## EIF3B Eukaryotic translation initiation factor 3 subunit B, Canis lupus [F1P969]

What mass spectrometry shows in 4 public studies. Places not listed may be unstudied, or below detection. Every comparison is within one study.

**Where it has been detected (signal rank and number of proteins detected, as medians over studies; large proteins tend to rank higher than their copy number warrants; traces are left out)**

• mammary tumor: #470 of 2000 (1 study)
• SI-6 cells (Canis lupus familiaris with Influenza A virus): #440 of 1300 (1 study)
• endothelial colony-forming cells: #1100 of 7200 (1 study)
• MDCK cells (Canis lupus familiaris with Influenza A virus): #480 of 1300 (1 study)

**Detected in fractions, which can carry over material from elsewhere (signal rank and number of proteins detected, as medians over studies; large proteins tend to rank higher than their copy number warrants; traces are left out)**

• jejunum, mucus: #880 of 3500 (1 study)
• duodenum, mucus: #910 of 3300 (1 study)
• distal colon, mucus: #1000 of 3600 (1 study)